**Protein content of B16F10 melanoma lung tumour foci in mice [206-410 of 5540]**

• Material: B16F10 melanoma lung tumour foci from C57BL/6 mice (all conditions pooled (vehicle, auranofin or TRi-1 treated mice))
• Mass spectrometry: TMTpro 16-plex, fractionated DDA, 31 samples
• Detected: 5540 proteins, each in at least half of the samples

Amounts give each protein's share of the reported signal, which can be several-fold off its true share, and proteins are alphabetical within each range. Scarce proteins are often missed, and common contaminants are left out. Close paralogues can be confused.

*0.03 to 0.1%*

| gene name | accession | protein |
| --- | --- | --- |
| Aars1 | Q8BGQ7 | Alanine--tRNA ligase, cytoplasmic |
| Acaa2 | Q8BWT1 | 3-ketoacyl-CoA thiolase, mitochondrial |
| Acadl | P51174 | Long-chain specific acyl-CoA dehydrogenase, mitochondrial |
| Acot7 | Q91V12 | Cytosolic acyl coenzyme A thioester hydrolase |
| Actr2 | P61161 | Actin-related protein 2 |
| Actr3 | Q99JY9 | Actin-related protein 3 |
| Adh5 | P28474 | Alcohol dehydrogenase class-3 |
| Agrn | A2ASQ1 | Agrin |
| Akr1a1 | Q9JII6 | Aldo-keto reductase family 1 member A1 |
| Anxa7 | Q07076 | Annexin A7 |
| Ap2m1 | P84091 | AP-2 complex subunit mu |
| Arpc1b | Q9WV32 | Actin-related protein 2/3 complex subunit 1B |
| Arpc2 | Q9CVB6 | Actin-related protein 2/3 complex subunit 2 |
| Arpc5 | Q9CPW4 | Actin-related protein 2/3 complex subunit 5 |
| Ass1 | P16460 | Argininosuccinate synthase |
| Atic | Q9CWJ9 | Bifunctional purine biosynthesis protein ATIC |
| Atp5f1c | Q91VR2 | ATP synthase F(1) complex subunit gamma, mitochondrial |
| Atp6v1b2 | P62814 | V-type proton ATPase subunit B, brain isoform |
| Bcam | Q9R069 | Basal cell adhesion molecule |
| Bgn | P28653 | Biglycan |
| Cand1 | Q6ZQ38 | Cullin-associated NEDD8-dissociated protein 1 |
| Cav1 | P49817 | Caveolin-1 |
| Cct7 | P80313 | T-complex protein 1 subunit eta |
| Ces1d | Q8VCT4 | Carboxylesterase 1D |
| Clic1 | Q9Z1Q5 | Chloride intracellular channel protein 1 |
| Col17a1 | Q07563 | Collagen alpha-1(XVII) chain |
| Coro1a | O89053 | Coronin-1A |
| Cotl1 | Q9CQI6 | Coactosin-like protein |
| Cox4i1 | P19783 | Cytochrome c oxidase subunit 4 isoform 1, mitochondrial |
| Cox5a | P12787 | Cytochrome c oxidase subunit 5A, mitochondrial |
| Cox6c | Q9CPQ1 | Cytochrome c oxidase subunit 6C |
| Crip1 | P63254 | Cysteine-rich protein 1 |
| Cs | Q9CZU6 | Citrate synthase, mitochondrial |
| Cyb5r3 | Q9DCN2 | NADH-cytochrome b5 reductase 3 |
| Dars1 | Q922B2 | Aspartate--tRNA ligase, cytoplasmic |
| Dbi | P31786 | Acyl-CoA-binding protein |
| Dbnl | Q62418 | Drebrin-like protein |
| Ddb1 | Q3U1J4 | DNA damage-binding protein 1 |
| Ddx39b | Q9Z1N5 | Spliceosome RNA helicase Ddx39b |
| Ddx3x/D1Pas1 | Q62167 | ATP-dependent RNA helicase DDX3X |
| Dhx9 | O70133 | ATP-dependent RNA helicase A |
| Dlst | Q9D2G2 | Dihydrolipoyllysine-residue succinyltransferase component of 2-oxoglutarate dehydrogenase complex, mitochondrial |
| Dnm2 | P39054 | Dynamin-2 |
| Dstn | Q9R0P5 | Destrin |
| Ehd1 | Q9WVK4 | EH domain-containing protein 1 |
| Ehd4 | Q9EQP2 | EH domain-containing protein 4 |
| Eif2s3x/Eif2s3y | Q9Z0N1 | Eukaryotic translation initiation factor 2 subunit 3, X-linked |
| Eif3b | Q8JZQ9 | Eukaryotic translation initiation factor 3 subunit B |
| Eif3c | Q8R1B4 | Eukaryotic translation initiation factor 3 subunit C |
| Eif4b | Q8BGD9 | Eukaryotic translation initiation factor 4B |
| Eif4g1 | Q6NZJ6 | Eukaryotic translation initiation factor 4 gamma 1 |
| Elavl1 | P70372 | ELAV-like protein 1 |
| Epb41l2 | O70318 | Band 4.1-like protein 2 |
| Ephx1 | Q9D379 | Epoxide hydrolase 1 |
| Esyt1 | Q3U7R1 | Extended synaptotagmin-1 |
| Etfb | Q9DCW4 | Electron transfer flavoprotein subunit beta |
| Ezr | P26040 | Ezrin |
| Fabp5 | Q05816 | Fatty acid-binding protein 5 |
| FAM120A | Q6A0A9 | Constitutive coactivator of PPAR-gamma-like protein 1 |
| Fermt2 | Q8CIB5 | Fermitin family homolog 2 |
| Fh | P97807 | Fumarate hydratase, mitochondrial |
| Fhl1 | P97447 | Four and a half LIM domains protein 1 |
| Fmo1 | P50285 | Flavin-containing monooxygenase 1 |
| G6pdx | Q00612 | Glucose-6-phosphate 1-dehydrogenase X |
| Ganab | Q8BHN3 | Neutral alpha-glucosidase AB |
| Gars1 | Q9CZD3 | Glycine--tRNA ligase |
| Gcn1 | E9PVA8 | Stalled ribosome sensor GCN1 |
| Gdi2 | Q61598 | Rab GDP dissociation inhibitor beta |
| Glud1 | P26443 | Glutamate dehydrogenase 1, mitochondrial |
| Gnai2 | P08752 | Guanine nucleotide-binding protein G(i) subunit alpha-2 |
| Gpd1 | P13707 | Glycerol-3-phosphate dehydrogenase [NAD(+)], cytoplasmic |
| Gpnmb | Q99P91 | Transmembrane glycoprotein NMB |
| Gstp1/Gstp2 | P19157 | Glutathione S-transferase P 1 |
| H2-Ab1 | P06342 | H-2 class II histocompatibility antigen, A-Q beta chain |
| H2-D1 | P01899 | H-2 class I histocompatibility antigen, D-B alpha chain |
| H2aj/H2ac20/Hist2h2aa1 | Q8R1M2 | Histone H2A.J |
| H2bc3/H2bc7/Hist1h2bp/… | Q64475 | Histone H2B type 1-B |
| Hadhb | Q99JY0 | Trifunctional enzyme subunit beta, mitochondrial |
| Hdlbp | Q8VDJ3 | Vigilin |
| Hexb | P20060 | Beta-hexosaminidase subunit beta |
| Hnrnpc | Q9Z204 | Heterogeneous nuclear ribonucleoproteins C1/C2 |
| Hnrnph1 | O35737 | Heterogeneous nuclear ribonucleoprotein H |
| Hnrnpl | Q8R081 | Heterogeneous nuclear ribonucleoprotein L |
| Hp1bp3 | Q3TEA8 | Heterochromatin protein 1-binding protein 3 |
| Hspe1 | Q64433 | 10 kDa heat shock protein, mitochondrial |
| Hyou1 | Q9JKR6 | Hypoxia up-regulated protein 1 |
| Idh1 | O88844 | Isocitrate dehydrogenase [NADP] cytoplasmic |
| Idh3a | Q9D6R2 | Isocitrate dehydrogenase [NAD] subunit alpha, mitochondrial |
| Ilk | O55222 | Scaffold protein ILK |
| Immt | Q8CAQ8 | MICOS complex subunit Mic60 |
| Inmt | P40936 | Indolethylamine N-methyltransferase |
| Itgb1 | P09055 | Integrin beta-1 |
| Kars1 | Q99MN1 | Lysine--tRNA ligase |
| Khsrp | Q3U0V1 | Far upstream element-binding protein 2 |
| Kif5b | Q61768 | Kinesin-1 heavy chain |
| Kpnb1 | P70168 | Importin subunit beta-1 |
| Krt18 | P05784 | Keratin, type I cytoskeletal 18 |
| Krt7 | Q9DCV7 | Keratin, type II cytoskeletal 7 |
| Lamb3 | Q61087 | Laminin subunit beta-3 |
| Lap3 | Q9CPY7 | Cytosol aminopeptidase |
| Ldhb | P16125 | L-lactate dehydrogenase B chain |
| Lgals3 | P16110 | Galectin-3 |
| Lims1 | Q99JW4 | LIM and senescent cell antigen-like-containing domain protein 1 |
| Lrpprc | Q6PB66 | Leucine-rich PPR motif-containing protein, mitochondrial |
| Map2k1 | P31938 | Dual specificity mitogen-activated protein kinase kinase 1 |
| Mcm3 | P25206 | DNA replication licensing factor MCM3 |
| Mif | P34884 | Macrophage migration inhibitory factor |
| Mthfd1l | Q3V3R1 | Monofunctional C1-tetrahydrofolate synthase, mitochondrial |
| Mvp | Q9EQK5 | Major vault protein |
| Myl6 | Q60605 | Myosin light polypeptide 6 |
| Mylk | Q6PDN3 | Myosin light chain kinase, smooth muscle |
| Myo5a | Q99104 | Unconventional myosin-Va |
| Nampt | Q99KQ4 | Nicotinamide phosphoribosyltransferase |
| Ndufs2 | Q91WD5 | NADH dehydrogenase [ubiquinone] iron-sulfur protein 2, mitochondrial |
| Niban2 | Q8R1F1 | Protein Niban 2 |
| Nme2 | Q01768 | Nucleoside diphosphate kinase B |
| Oat | P29758 | Ornithine aminotransferase, mitochondrial |
| Ogdh | Q60597 | 2-oxoglutarate dehydrogenase complex component E1 |
| Pa2g4 | P50580 | Proliferation-associated protein 2G4 |
| Pabpc1 | P29341 | Polyadenylate-binding protein 1 |
| Park7 | Q99LX0 | Parkinson disease protein 7 homolog |
| Parva | Q9EPC1 | Alpha-parvin |
| Pc | Q05920 | Pyruvate carboxylase, mitochondrial |
| Pcbp2 | Q61990 | Poly(rC)-binding protein 2 |
| Pdcd6ip | Q9WU78 | Programmed cell death 6-interacting protein |
| Pdha1 | P35486 | Pyruvate dehydrogenase E1 component subunit alpha, somatic form, mitochondrial |
| Pdia6 | Q922R8 | Protein disulfide-isomerase A6 |
| Pgd | Q9DCD0 | 6-phosphogluconate dehydrogenase, decarboxylating |
| Pgm1 | Q9D0F9 | Phosphoglucomutase-1 |
| Phgdh | Q61753 | D-3-phosphoglycerate dehydrogenase |
| Pmel | Q60696 | Melanocyte protein PMEL |
| Ppp2r1a | Q76MZ3 | Serine/threonine-protein phosphatase 2A 65 kDa regulatory subunit A alpha isoform |
| Prdx2 | Q61171 | Peroxiredoxin-2 |
| Psap | Q61207 | Prosaposin |
| Psma3 | O70435 | Proteasome subunit alpha type-3 |
| Psma7 | Q9Z2U0 | Proteasome subunit alpha type-7 |
| Psmc2 | P46471 | 26S proteasome regulatory subunit 7 |
| Psmd11 | Q8BG32 | 26S proteasome non-ATPase regulatory subunit 11 |
| Psmd2 | Q8VDM4 | 26S proteasome non-ATPase regulatory subunit 2 |
| Psme2 | P97372 | Proteasome activator complex subunit 2 |
| Ptbp1 | P17225 | Polypyrimidine tract-binding protein 1 |
| Pzp | Q61838 | Pregnancy zone protein |
| Rab11b/Rab11a | P46638 | Ras-related protein Rab-11B |
| Rab7a | P51150 | Ras-related protein Rab-7a |
| Rack1 | P68040 | Small ribosomal subunit protein RACK1 |
| Ranbp1 | P34022 | Ran-specific GTPase-activating protein |
| Rars1 | Q9D0I9 | Arginine--tRNA ligase, cytoplasmic |
| Rbm3 | O89086 | RNA-binding protein 3 |
| Rcc2 | Q8BK67 | Protein RCC2 |
| Rhoc | Q62159 | Rho-related GTP-binding protein RhoC |
| Rpl10/Rpl10l | Q6ZWV3 | Large ribosomal subunit protein uL16 |
| Rpl11 | Q9CXW4 | Large ribosomal subunit protein uL5 |
| Rpl13 | P47963 | Large ribosomal subunit protein eL13 |
| Rpl13a | P19253 | Large ribosomal subunit protein uL13 |
| Rpl14 | Q9CR57 | Large ribosomal subunit protein eL14 |
| Rpl18 | P35980 | Large ribosomal subunit protein eL18 |
| Rpl18a | P62717 | Large ribosomal subunit protein eL20 |
| Rpl21 | O09167 | Large ribosomal subunit protein eL21 |
| Rpl23 | P62830 | Large ribosomal subunit protein uL14 |
| Rpl27 | P61358 | Large ribosomal subunit protein eL27 |
| Rpl32 | P62911 | Large ribosomal subunit protein eL32 |
| Rpl35 | Q6ZWV7 | Large ribosomal subunit protein uL29 |
| Rpl6 | P47911 | Large ribosomal subunit protein eL6 |
| Rpl7 | P14148 | Large ribosomal subunit protein uL30 |
| Rpl7a | P12970 | Large ribosomal subunit protein eL8 |
| Rpn1 | Q91YQ5 | Dolichyl-diphosphooligosaccharide--protein glycosyltransferase subunit 1 |
| Rps12 | P63323 | Small ribosomal subunit protein eS12 |
| Rps13 | P62301 | Small ribosomal subunit protein uS15 |
| Rps17 | P63276 | Small ribosomal subunit protein eS17 |
| Rps18 | P62270 | Small ribosomal subunit protein uS13 |
| Rps20 | P60867 | Small ribosomal subunit protein uS10 |
| Rps23 | P62267 | Small ribosomal subunit protein uS12 |
| Rps24 | P62849 | Small ribosomal subunit protein eS24 |
| Rps27a/Uba52/Ubb/… | P62983 | Ubiquitin-ribosomal protein eS31 fusion protein |
| Rps5 | P97461 | Small ribosomal subunit protein uS7 |
| Rps7 | P62082 | Small ribosomal subunit protein eS7 |
| Rps8 | P62242 | Small ribosomal subunit protein eS8 |
| Rpsa | P14206 | Small ribosomal subunit protein uS2 |
| S100a6 | P14069 | Protein S100-A6 |
| Samhd1 | Q60710 | Deoxynucleoside triphosphate triphosphohydrolase SAMHD1 |
| Sars1 | P26638 | Serine--tRNA ligase, cytoplasmic |
| Sdha | Q8K2B3 | Succinate dehydrogenase [ubiquinone] flavoprotein subunit, mitochondrial |
| Sec31a | Q3UPL0 | Protein transport protein Sec31A |
| Septin9 | Q80UG5 | Septin-9 |
| Set | Q9EQU5 | Protein SET |
| Sf3b3 | Q921M3 | Splicing factor 3B subunit 3 |
| Sfpq | Q8VIJ6 | Splicing factor, proline- and glutamine-rich |
| Slc25a3 | Q8VEM8 | Solute carrier family 25 member 3 |
| Slc25a4 | P48962 | ADP/ATP translocase 1 |
| Snrnp200 | Q6P4T2 | U5 small nuclear ribonucleoprotein 200 kDa helicase |
| Sucla2 | Q9Z2I9 | Succinate--CoA ligase [ADP-forming] subunit beta, mitochondrial |
| Suclg2 | Q9Z2I8 | Succinate--CoA ligase [GDP-forming] subunit beta, mitochondrial |
| Syncrip | Q7TMK9 | Heterogeneous nuclear ribonucleoprotein Q |
| Taldo1 | Q93092 | Transaldolase |
| Tcp1 | P11983 | T-complex protein 1 subunit alpha |
| Tjp2 | Q9Z0U1 | Tight junction protein 2 |
| Trim28 | Q62318 | Transcription intermediary factor 1-beta |
| Tufm | Q8BFR5 | Elongation factor Tu, mitochondrial |
| Uqcrb | Q9D855 | Cytochrome b-c1 complex subunit 7 |
| Uqcrc1 | Q9CZ13 | Cytochrome b-c1 complex subunit 1, mitochondrial |
| Vapa | Q9WV55 | Vesicle-associated membrane protein-associated protein A |
| Vat1 | Q62465 | Synaptic vesicle membrane protein VAT-1 homolog |
| Vdac1 | Q60932 | Non-selective voltage-gated ion channel VDAC1 |
| Wars1 | P32921 | Tryptophan--tRNA ligase, cytoplasmic |
| Ywhaq | P68254 | 14-3-3 protein theta |